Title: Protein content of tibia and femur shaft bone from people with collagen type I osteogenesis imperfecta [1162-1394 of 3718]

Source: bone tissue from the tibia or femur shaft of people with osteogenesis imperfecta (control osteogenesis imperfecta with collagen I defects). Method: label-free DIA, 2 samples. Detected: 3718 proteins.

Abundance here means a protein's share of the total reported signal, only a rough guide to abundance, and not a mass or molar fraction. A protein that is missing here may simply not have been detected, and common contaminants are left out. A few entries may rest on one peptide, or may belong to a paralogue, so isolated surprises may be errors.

PRAF2 (PRA1 family protein 2) [O60831]: 15 ppm, detected in 1 of 2; SMPD3 (Sphingomyelin phosphodiesterase 3) [Q9NY59]: 15 ppm; ALDH1A3 (Retinaldehyde dehydrogenase 3) [P47895]: 15 ppm; NUDT21 (Cleavage and polyadenylation specificity factor subunit 5) [O43809]: 15 ppm, detected in 1 of 2; SLC25A24 (Mitochondrial adenyl nucleotide antiporter SLC25A24) [Q6NUK1]: 15 ppm, detected in 1 of 2; SERPINB1 (Leukocyte elastase inhibitor) [P30740]: 15 ppm; C5 (Complement C5) [P01031]: 15 ppm; U2AF2 (Splicing factor U2AF 65 kDa subunit) [P26368]: 15 ppm; TSN (Translin) [Q15631]: 15 ppm, detected in 1 of 2; SUCLG1 (Succinate--CoA ligase [ADP/GDP-forming] subunit alpha, mitochondrial) [P53597]: 15 ppm, detected in 1 of 2; CCT5 (T-complex protein 1 subunit epsilon) [P48643]: 15 ppm, detected in 1 of 2; TXNDC12 (Thioredoxin domain-containing protein 12) [O95881]: 15 ppm, detected in 1 of 2; TMX1 (Thioredoxin-related transmembrane protein 1) [Q9H3N1]: 15 ppm, detected in 1 of 2; OXCT1 (Succinyl-CoA:3-ketoacid coenzyme A transferase 1, mitochondrial) [P55809]: 15 ppm, detected in 1 of 2.
PICALM (Phosphatidylinositol-binding clathrin assembly protein) [Q13492]: 15 ppm; SUN2 (SUN domain-containing protein 2) [Q9UH99]: 15 ppm, detected in 1 of 2; BST1 (ADP-ribosyl cyclase/cyclic ADP-ribose hydrolase 2) [Q10588]: 15 ppm; RPL3 (Large ribosomal subunit protein uL3) [P39023]: 15 ppm, detected in 1 of 2; EML3 (Echinoderm microtubule-associated protein-like 3) [Q32P44]: 15 ppm; IGF2R (Cation-independent mannose-6-phosphate receptor) [P11717]: 15 ppm; PEPD (Xaa-Pro dipeptidase) [P12955]: 15 ppm; SUSD5 (Sushi domain-containing protein 5) [O60279]: 15 ppm; CAPN2 (Calpain-2 catalytic subunit) [P17655]: 15 ppm, detected in 1 of 2; KLKB1 (Plasma kallikrein) [P03952]: 15 ppm, detected in 1 of 2; SATB2 (DNA-binding protein SATB2) [Q9UPW6]: 15 ppm; NIT2 (Omega-amidase NIT2) [Q9NQR4]: 15 ppm, detected in 1 of 2; MAVS (Mitochondrial antiviral-signaling protein) [Q7Z434]: 15 ppm; TNNC2 (Troponin C, skeletal muscle) [P02585]: 14 ppm.
VPS26A (Vacuolar protein sorting-associated protein 26A) [O75436]: 14 ppm, detected in 1 of 2; NDUFA9 (NADH dehydrogenase [ubiquinone] 1 alpha subcomplex subunit 9, mitochondrial) [Q16795]: 14 ppm, detected in 1 of 2; MYOF (Myoferlin) [Q9NZM1]: 14 ppm, detected in 1 of 2; TEC (Tyrosine-protein kinase Tec) [P42680]: 14 ppm, detected in 1 of 2; PRKAR1A (cAMP-dependent protein kinase type I-alpha regulatory subunit) [P10644]: 14 ppm, detected in 1 of 2; SDHB (Succinate dehydrogenase [ubiquinone] iron-sulfur subunit, mitochondrial) [P21912]: 14 ppm, detected in 1 of 2; PSMA5 (Proteasome subunit alpha type-5) [P28066]: 14 ppm, detected in 1 of 2; HPCAL1 (Hippocalcin-like protein 1) [P37235]: 14 ppm; CPSF7 (Cleavage and polyadenylation specificity factor subunit 7) [Q8N684]: 14 ppm; KRT19 (Keratin, type I cytoskeletal 19) [P08727]: 14 ppm; CCT6A (T-complex protein 1 subunit zeta) [P40227]: 14 ppm; ACTR1A (Alpha-centractin) [P61163]: 14 ppm, detected in 1 of 2; TENM4 (Teneurin-4) [Q6N022]: 14 ppm; ERGIC1 (Endoplasmic reticulum-Golgi intermediate compartment protein 1) [Q969X5]: 14 ppm.
MPZL1 (Myelin protein zero-like protein 1) [O95297]: 14 ppm; DNM2 (Dynamin-2) [P50570]: 14 ppm; TPP1 (Tripeptidyl-peptidase 1) [O14773]: 14 ppm, detected in 1 of 2; ATP2A1 (Sarcoplasmic/endoplasmic reticulum calcium ATPase 1) [O14983]: 14 ppm; IGHV3-64 (Immunoglobulin heavy variable 3-64) [A0A075B6Q5]: 14 ppm, detected in 1 of 2; EPRS1 (Bifunctional glutamate/proline--tRNA ligase) [P07814]: 14 ppm; HEBP2 (Heme-binding protein 2) [Q9Y5Z4]: 14 ppm, detected in 1 of 2; BMP1 (Bone morphogenetic protein 1) [P13497]: 14 ppm; GABARAPL2 (Gamma-aminobutyric acid receptor-associated protein-like 2) [P60520]: 14 ppm, detected in 1 of 2; EIF3A (Eukaryotic translation initiation factor 3 subunit A) [Q14152]: 14 ppm; PLBD2 (Putative phospholipase B-like 2) [Q8NHP8]: 14 ppm, detected in 1 of 2; EIF4B (Eukaryotic translation initiation factor 4B) [P23588]: 14 ppm, detected in 1 of 2; COPZ2 (Coatomer subunit zeta-2) [Q9P299]: 14 ppm; MTPN (Myotrophin) [P58546]: 14 ppm, detected in 1 of 2.
G3BP1 (Ras GTPase-activating protein-binding protein 1) [Q13283]: 14 ppm; VARS1 (Valine--tRNA ligase) [P26640]: 14 ppm; RNPEP (Aminopeptidase B) [Q9H4A4]: 14 ppm, detected in 1 of 2; SPTBN1 (Spectrin beta chain, non-erythrocytic 1) [Q01082]: 14 ppm; FCGR3A (Low affinity immunoglobulin gamma Fc region receptor III-A) [P08637]: 14 ppm; HNRNPL (Heterogeneous nuclear ribonucleoprotein L) [P14866]: 14 ppm, detected in 1 of 2; GPX4 (Phospholipid hydroperoxide glutathione peroxidase GPX4) [P36969]: 14 ppm, detected in 1 of 2; PA2G4 (Proliferation-associated protein 2G4) [Q9UQ80]: 14 ppm, detected in 1 of 2; DKK1 (Dickkopf-related protein 1) [O94907]: 14 ppm; IDUA (Alpha-L-iduronidase) [P35475]: 14 ppm; NAGLU (Alpha-N-acetylglucosaminidase) [P54802]: 14 ppm, detected in 1 of 2; NDUFS3 (NADH dehydrogenase [ubiquinone] iron-sulfur protein 3, mitochondrial) [O75489]: 14 ppm, detected in 1 of 2; CYCS (Cytochrome c) [P99999]: 14 ppm; EIF2S2 (Eukaryotic translation initiation factor 2 subunit 2) [P20042]: 14 ppm.
ANKH (Mineralization regulator ANKH) [Q9HCJ1]: 14 ppm, detected in 1 of 2; GLOD4 (Glyoxalase domain-containing protein 4) [Q9HC38]: 14 ppm, detected in 1 of 2; HNRNPDL (Heterogeneous nuclear ribonucleoprotein D-like) [O14979]: 13 ppm; PLA2G2A (Phospholipase A2, membrane associated) [P14555]: 13 ppm; CD81 (CD81 antigen) [P60033]: 13 ppm, detected in 1 of 2; TNXB (Tenascin-X) [P22105]: 13 ppm, detected in 1 of 2; APMAP (Adipocyte plasma membrane-associated protein) [Q9HDC9]: 13 ppm, detected in 1 of 2; ATIC (Bifunctional purine biosynthesis protein ATIC) [P31939]: 13 ppm, detected in 1 of 2; FAM120A (Constitutive coactivator of PPAR-gamma-like protein 1) [Q9NZB2]: 13 ppm; NDUFA4 (Cytochrome c oxidase subunit NDUFA4) [O00483]: 13 ppm, detected in 1 of 2; HSPB6 (Heat shock protein beta-6) [O14558]: 13 ppm, detected in 1 of 2; SNX9 (Sorting nexin-9) [Q9Y5X1]: 13 ppm, detected in 1 of 2; HBG2 (Hemoglobin subunit gamma-2) [P69892]: 13 ppm, detected in 1 of 2; PLAA (Phospholipase A-2-activating protein) [Q9Y263]: 13 ppm.
PDCD6 (Programmed cell death protein 6) [O75340]: 13 ppm; PLPBP (Pyridoxal phosphate homeostasis protein) [O94903]: 13 ppm, detected in 1 of 2; ALDH9A1 (4-trimethylaminobutyraldehyde dehydrogenase) [P49189]: 13 ppm, detected in 1 of 2; GSTK1 (Glutathione S-transferase kappa 1) [Q9Y2Q3]: 13 ppm, detected in 1 of 2; SNX3 (Sorting nexin-3) [O60493]: 13 ppm, detected in 1 of 2; NSF (Vesicle-fusing ATPase) [P46459]: 13 ppm, detected in 1 of 2; CTNND1 (Catenin delta-1) [O60716]: 13 ppm; SLC37A2 (Glucose-6-phosphate exchanger SLC37A2) [Q8TED4]: 13 ppm; AIMP2 (Aminoacyl tRNA synthase complex-interacting multifunctional protein 2) [Q13155]: 13 ppm, detected in 1 of 2; MYBPC1 (Myosin-binding protein C, slow-type) [Q00872]: 13 ppm; PAICS (Bifunctional phosphoribosylaminoimidazole carboxylase/phosphoribosylaminoimidazole succinocarboxamide synthetase) [P22234]: 13 ppm, detected in 1 of 2; HNRNPF (Heterogeneous nuclear ribonucleoprotein F) [P52597]: 13 ppm, detected in 1 of 2; RUVBL1 (RuvB-like 1) [Q9Y265]: 13 ppm, detected in 1 of 2; APEX1 (DNA repair nuclease/redox regulator APEX1) [P27695]: 13 ppm.
NDUFB7 (NADH dehydrogenase [ubiquinone] 1 beta subcomplex subunit 7) [P17568]: 13 ppm, detected in 1 of 2; MAP1S (Microtubule-associated protein 1S) [Q66K74]: 13 ppm; DPP4 (Dipeptidyl peptidase 4) [P27487]: 13 ppm, detected in 1 of 2; PSMA6 (Proteasome subunit alpha type-6) [P60900]: 13 ppm; ATP6V1A (V-type proton ATPase catalytic subunit A) [P38606]: 13 ppm, detected in 1 of 2; UGP2 (UTP--glucose-1-phosphate uridylyltransferase) [Q16851]: 13 ppm, detected in 1 of 2; ITGA2 (Integrin alpha-2) [P17301]: 13 ppm, detected in 1 of 2; RBP4 (Retinol-binding protein 4) [P02753]: 13 ppm, detected in 1 of 2; HYOU1 (Hypoxia up-regulated protein 1) [Q9Y4L1]: 13 ppm, detected in 1 of 2; FAM110B (Protein FAM110B) [Q8TC76]: 13 ppm, detected in 1 of 2; UGDH (UDP-glucose 6-dehydrogenase) [O60701]: 13 ppm, detected in 1 of 2; GAR1 (H/ACA ribonucleoprotein complex subunit 1) [Q9NY12]: 13 ppm, detected in 1 of 2; VAPA (Vesicle-associated membrane protein-associated protein A) [Q9P0L0]: 13 ppm, detected in 1 of 2; TGM2 (Protein-glutamine gamma-glutamyltransferase 2) [P21980]: 13 ppm, detected in 1 of 2.
MECP2 (Methyl-CpG-binding protein 2) [P51608]: 13 ppm; APOO (MICOS complex subunit MIC26) [Q9BUR5]: 13 ppm, detected in 1 of 2; ACP1 (Low molecular weight phosphotyrosine protein phosphatase) [P24666]: 13 ppm; FAM20C (Extracellular serine/threonine protein kinase FAM20C) [Q8IXL6]: 13 ppm; SARS1 (Serine--tRNA ligase, cytoplasmic) [P49591]: 13 ppm, detected in 1 of 2; ARPC1A (Actin-related protein 2/3 complex subunit 1A) [Q92747]: 13 ppm, detected in 1 of 2; C8G (Complement component C8 gamma chain) [P07360]: 13 ppm; KIF5B (Kinesin-1 heavy chain) [P33176]: 13 ppm; CASQ1 (Calsequestrin-1) [P31415]: 13 ppm; SEC11A (Signal peptidase complex catalytic subunit SEC11A) [P67812]: 13 ppm, detected in 1 of 2; PLIN3 (Perilipin-3) [O60664]: 13 ppm, detected in 1 of 2; IGLV1-50 (Probable non-functional immunoglobulin lambda variable 1-50) [A0A075B6I6]: 13 ppm; RRAS (Ras-related protein R-Ras) [P10301]: 13 ppm; HACD3 (Very-long-chain (3R)-3-hydroxyacyl-CoA dehydratase 3) [Q9P035]: 13 ppm.
SRSF11 (Serine/arginine-rich splicing factor 11) [Q05519]: 13 ppm, detected in 1 of 2; RAB8A (Ras-related protein Rab-8A) [P61006]: 13 ppm; SEC16A (Protein transport protein Sec16A) [O15027]: 13 ppm; ATP6V1G1 (V-type proton ATPase subunit G 1) [O75348]: 13 ppm, detected in 1 of 2; GSTM3 (Glutathione S-transferase Mu 3) [P21266]: 13 ppm, detected in 1 of 2; CCAR2 (Cell cycle and apoptosis regulator protein 2) [Q8N163]: 13 ppm, detected in 1 of 2; IARS1 (Isoleucine--tRNA ligase, cytoplasmic) [P41252]: 13 ppm, detected in 1 of 2; TENM3 (Teneurin-3) [Q9P273]: 13 ppm; RPS15A (Small ribosomal subunit protein uS8) [P62244]: 13 ppm, detected in 1 of 2; ARF6 (ADP-ribosylation factor 6) [P62330]: 13 ppm; CARHSP1 (Calcium-regulated heat-stable protein 1) [Q9Y2V2]: 13 ppm, detected in 1 of 2; GALK2 (N-acetylgalactosamine kinase) [Q01415]: 13 ppm, detected in 1 of 2; GLG1 (Golgi apparatus protein 1) [Q92896]: 13 ppm, detected in 1 of 2; ALDH1B1 (Aldehyde dehydrogenase X, mitochondrial) [P30837]: 13 ppm, detected in 1 of 2.
PRKDC (DNA-dependent protein kinase catalytic subunit) [P78527]: 13 ppm, detected in 1 of 2; SP7 (Transcription factor Sp7) [Q8TDD2]: 13 ppm; RANBP2 (E3 SUMO-protein ligase RanBP2) [P49792]: 13 ppm; SIPA1 (Signal-induced proliferation-associated protein 1) [Q96FS4]: 13 ppm, detected in 1 of 2; HS1BP3 (HCLS1-binding protein 3) [Q53T59]: 13 ppm; EWSR1 (RNA-binding protein EWS) [Q01844]: 12 ppm, detected in 1 of 2; LIMS1 (LIM and senescent cell antigen-like-containing domain protein 1) [P48059]: 12 ppm; PSMA3 (Proteasome subunit alpha type-3) [P25788]: 12 ppm; TLN2 (Talin-2) [Q9Y4G6]: 12 ppm; MRPL18 (Large ribosomal subunit protein uL18m) [Q9H0U6]: 12 ppm, detected in 1 of 2; PSMB1 (Proteasome subunit beta type-1) [P20618]: 12 ppm, detected in 1 of 2; IGHV3-15 (Immunoglobulin heavy variable 3-15) [A0A0B4J1V0]: 12 ppm; PAPSS2 (Bifunctional 3'-phosphoadenosine 5'-phosphosulfate synthase 2) [O95340]: 12 ppm, detected in 1 of 2; SUMF2 (Inactive C-alpha-formylglycine-generating enzyme 2) [Q8NBJ7]: 12 ppm, detected in 1 of 2.
SET (Protein SET) [Q01105]: 12 ppm, detected in 1 of 2; PDGFRL (Platelet-derived growth factor receptor-like protein) [Q15198]: 12 ppm; IGLV7-46 (Immunoglobulin lambda variable 7-46) [A0A075B6I9]: 12 ppm; LTBP3 (Latent-transforming growth factor beta-binding protein 3) [Q9NS15]: 12 ppm; ATP2B4 (Plasma membrane calcium-transporting ATPase 4) [P23634]: 12 ppm; NDUFV1 (NADH dehydrogenase [ubiquinone] flavoprotein 1, mitochondrial) [P49821]: 12 ppm, detected in 1 of 2; UBE2D3 (Ubiquitin-conjugating enzyme E2 D3) [P61077]: 12 ppm, detected in 1 of 2; CREG1 (Protein CREG1) [O75629]: 12 ppm; NIPSNAP3A (Protein NipSnap homolog 3A) [Q9UFN0]: 12 ppm, detected in 1 of 2; GTF2I (General transcription factor II-I) [P78347]: 12 ppm, detected in 1 of 2; PYCR1 (Pyrroline-5-carboxylate reductase 1, mitochondrial) [P32322]: 12 ppm, detected in 1 of 2; CDH2 (Cadherin-2) [P19022]: 12 ppm, detected in 1 of 2; PPP1CA (Serine/threonine-protein phosphatase PP1-alpha catalytic subunit) [P62136]: 12 ppm; UPF1 (Regulator of nonsense transcripts 1) [Q92900]: 12 ppm.
IGLV3-9 (Immunoglobulin lambda variable 3-9) [A0A075B6K5]: 12 ppm; ENPP2 (Autotaxin) [Q13822]: 12 ppm; SPON1 (Spondin-1) [Q9HCB6]: 12 ppm, detected in 1 of 2; SELENOM (Selenoprotein M) [Q8WWX9]: 12 ppm; NDUFA13 (NADH dehydrogenase [ubiquinone] 1 alpha subcomplex subunit 13) [Q9P0J0]: 12 ppm, detected in 1 of 2; NTPCR (Cancer-related nucleoside-triphosphatase) [Q9BSD7]: 12 ppm; SERPINA6 (Corticosteroid-binding globulin) [P08185]: 12 ppm, detected in 1 of 2; SARNP (SAP domain-containing ribonucleoprotein) [P82979]: 12 ppm, detected in 1 of 2; RPL9 (Large ribosomal subunit protein uL6) [P32969]: 12 ppm, detected in 1 of 2; TOLLIP (Toll-interacting protein) [Q9H0E2]: 12 ppm; CHCHD3 (MICOS complex subunit MIC19) [Q9NX63]: 12 ppm, detected in 1 of 2; SYNGR2 (Synaptogyrin-2) [O43760]: 12 ppm, detected in 1 of 2; AGFG1 (Arf-GAP domain and FG repeat-containing protein 1) [P52594]: 12 ppm, detected in 1 of 2; DDRGK1 (DDRGK domain-containing protein 1) [Q96HY6]: 12 ppm, detected in 1 of 2.
NOMO2 (BOS complex subunit NOMO2) [Q5JPE7]: 12 ppm, detected in 1 of 2; CPNE3 (Copine-3) [O75131]: 12 ppm, detected in 1 of 2; PLCD1 (1-phosphatidylinositol 4,5-bisphosphate phosphodiesterase delta-1) [P51178]: 12 ppm; CCN2 (CCN family member 2) [P29279]: 12 ppm; ATRN (Attractin) [O75882]: 12 ppm, detected in 1 of 2; ITGA1 (Integrin alpha-1) [P56199]: 12 ppm; DLAT (Dihydrolipoyllysine-residue acetyltransferase component of pyruvate dehydrogenase complex, mitochondrial) [P10515]: 12 ppm, detected in 1 of 2; SLC44A1 (Choline transporter-like protein 1) [Q8WWI5]: 12 ppm; QKI (KH domain-containing RNA-binding protein QKI) [Q96PU8]: 12 ppm, detected in 1 of 2; LNPEP (Leucyl-cystinyl aminopeptidase) [Q9UIQ6]: 12 ppm; PGRMC2 (Membrane-associated progesterone receptor component 2) [O15173]: 12 ppm, detected in 1 of 2; SEC61A1 (Protein transport protein Sec61 subunit alpha isoform 1) [P61619]: 12 ppm, detected in 1 of 2; ESD (S-formylglutathione hydrolase) [P10768]: 12 ppm, detected in 1 of 2; RO60 (RNA-binding protein RO60) [P10155]: 12 ppm, detected in 1 of 2.
PVR (Poliovirus receptor) [P15151]: 12 ppm; GNG2 (Guanine nucleotide-binding protein G(I)/G(S)/G(O) subunit gamma-2) [P59768]: 11 ppm, detected in 1 of 2; KRT8 (Keratin, type II cytoskeletal 8) [P05787]: 11 ppm; MT-ATP6 (ATP synthase F(0) complex subunit a) [P00846]: 11 ppm, detected in 1 of 2; BMP8A (Bone morphogenetic protein 8A) [Q7Z5Y6]: 11 ppm; SDHA (Succinate dehydrogenase [ubiquinone] flavoprotein subunit, mitochondrial) [P31040]: 11 ppm; HEBP1 (Heme-binding protein 1) [Q9NRV9]: 11 ppm; NOP10 (H/ACA ribonucleoprotein complex subunit 3) [Q9NPE3]: 11 ppm; STAT1 (Signal transducer and activator of transcription 1-alpha/beta) [P42224]: 11 ppm; ACOT1 (Acyl-coenzyme A thioesterase 1) [Q86TX2]: 11 ppm, detected in 1 of 2; SGCE (Epsilon-sarcoglycan) [O43556]: 11 ppm, detected in 1 of 2; CGREF1 (Cell growth regulator with EF hand domain protein 1) [Q99674]: 11 ppm, detected in 1 of 2; RTCB (RNA-splicing ligase RtcB homolog) [Q9Y3I0]: 11 ppm, detected in 1 of 2; LSM8 (U6 snRNA-associated Sm-like protein LSm8) [O95777]: 11 ppm.
GUSB (Beta-glucuronidase) [P08236]: 11 ppm, detected in 1 of 2; CPSF6 (Cleavage and polyadenylation specificity factor subunit 6) [Q16630]: 11 ppm; HADH (Hydroxyacyl-coenzyme A dehydrogenase, mitochondrial) [Q16836]: 11 ppm, detected in 1 of 2; CFHR1 (Complement factor H-related protein 1) [Q03591]: 11 ppm; CFHR2 (Complement factor H-related protein 2) [P36980]: 11 ppm; FERMT2 (Fermitin family homolog 2) [Q96AC1]: 11 ppm, detected in 1 of 2; DNM3 (Dynamin-3) [Q9UQ16]: 11 ppm, detected in 1 of 2; GTF2A1 (Transcription initiation factor IIA subunit 1) [P52655]: 11 ppm; DDX6 (Probable ATP-dependent RNA helicase DDX6) [P26196]: 11 ppm, detected in 1 of 2; SSB (Lupus La protein) [P05455]: 11 ppm, detected in 1 of 2; B2M (Beta-2-microglobulin) [P61769]: 11 ppm, detected in 1 of 2; PFAS (Phosphoribosylformylglycinamidine synthase) [O15067]: 11 ppm, detected in 1 of 2; PRDX4 (Peroxiredoxin-4) [Q13162]: 11 ppm, detected in 1 of 2; FBLN5 (Fibulin-5) [Q9UBX5]: 11 ppm.
MATR3 (Matrin-3) [P43243]: 11 ppm, detected in 1 of 2; AP3B1 (AP-3 complex subunit beta-1) [O00203]: 11 ppm, detected in 1 of 2; ETHE1 (Persulfide dioxygenase ETHE1, mitochondrial) [O95571]: 11 ppm, detected in 1 of 2; RPL21 (Large ribosomal subunit protein eL21) [P46778]: 11 ppm, detected in 1 of 2; SNRPA1 (U2 small nuclear ribonucleoprotein A') [P09661]: 11 ppm, detected in 1 of 2; RAB21 (Ras-related protein Rab-21) [Q9UL25]: 11 ppm, detected in 1 of 2; PSMD11 (26S proteasome non-ATPase regulatory subunit 11) [O00231]: 11 ppm, detected in 1 of 2; BSG (Basigin) [P35613]: 11 ppm; LRRC47 (Leucine-rich repeat-containing protein 47) [Q8N1G4]: 11 ppm.